Title: Mus musculus Hectd2 – Probable E3 ubiquitin-protein ligase HECTD2 [Q8CDU6]

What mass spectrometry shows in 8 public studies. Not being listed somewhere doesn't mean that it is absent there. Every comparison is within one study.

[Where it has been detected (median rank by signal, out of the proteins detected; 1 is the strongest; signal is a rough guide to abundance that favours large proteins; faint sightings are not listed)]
  hippocampal neurons: rank 5000 of 8000 (1 study)
  embryonic fibroblasts: rank 5800 of 9000 (1 study)
  cortical neurons: rank 5700 of 8600 (1 study)

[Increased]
  zygotene vs leptotene spermatocytes [sorted male germ cells from mouse testis]: 2.3x (n=3)

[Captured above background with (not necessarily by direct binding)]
  PSD95 turboID vs cytosolic turboID [streptavidin pull-downs of biotinylated proteins from mouse cortical neurons]: quantified only in PSD95 turboID (n=2)
  PSD95 intrabody-TurboID vs control TurboID, wild-type mice, 1 month [biotinylated proteins captured from hippocampal CA1 pyramidal neurons of mice]: 2.8x (n=4)
  PSD95 intrabody-TurboID vs control TurboID, AppNL-G-F mice, 1 month [biotinylated proteins captured from hippocampal CA1 pyramidal neurons of mice]: 2.8x (n=4)
  PSD95 intrabody-TurboID vs control TurboID, AppNL-G-F mice, 6 months [biotinylated proteins captured from hippocampal CA1 pyramidal neurons of mice]: 2.6x (n=4)
  PSD95 intrabody-TurboID vs control TurboID [biotinylated proteins captured from hippocampal CA1 pyramidal neurons of mice]: 2.5x (n=4)

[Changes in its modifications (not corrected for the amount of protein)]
  S9 phosphorylation (Q8CDU6): HBSS starvation (1 h) vs fed DMEM, in ULK1-re-expressing cells [ULK1/ULK2 double knockout mouse embryonic fibroblasts]: 1.6x higher (n=5)
  S9 phosphorylation (Q8CDU6): pilocarpine-induced status epilepticus vs mock treatment, both 24 h after, diazepam given to both [hippocampus of adult male C57BL/6N mice]: 1.4x higher (n=4)